## ZMO1447 – GumN family protein, Zymomonas mobilis

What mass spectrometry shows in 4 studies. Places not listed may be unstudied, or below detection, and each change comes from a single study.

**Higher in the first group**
cellobiose-adapted growth vs glucose growth [cell pellets of Zymomonas mobilis ZM4 expressing Caulobacter crescentus glycosyl hydrolase GH3]: 2× (n=3)
aerobic vs anaerobic growth, rich medium, growth phase [Zymomonas mobilis ZM4 cells grown in rich medium with glucose]: 1.9× (n=3)
aerobic vs anaerobic growth, rich medium, stationary phase [Zymomonas mobilis ZM4 cells grown in rich medium with glucose]: 2× (n=3)
6 h vs first sample during ammonium-limited shift to N2 fixation [anaerobic minimal-medium cultures of Zymomonas mobilis ZM4 grown on glucose]: 1.6× (n=3)
100% hydrolysate vs minimal medium [Zymomonas mobilis ZM4 cultures grown anaerobically]: 2× (n=3)